PRPF6 – Pre-mRNA-processing factor 6 in Equus caballus

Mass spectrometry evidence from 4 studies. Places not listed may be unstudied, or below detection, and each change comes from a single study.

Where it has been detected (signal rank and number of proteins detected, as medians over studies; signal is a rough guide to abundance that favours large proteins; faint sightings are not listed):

* deep digital flexor tendon	#2200 of 3900 (1 study)
* myofibroblasts	#2000 of 3200 (1 study)
* articular cartilage	#2000 of 3000 (1 study)
* superficial digital flexor tendon	#2600 of 4600 (1 study)
* common digital extensor tendon	#2500 of 3800 (1 study)
* left atrium	#2900 of 4500 (1 study)
* right ventricle	#3000 of 4600 (1 study)
* right atrium	#3100 of 4800 (1 study)
* left ventricle	#3000 of 4500 (1 study)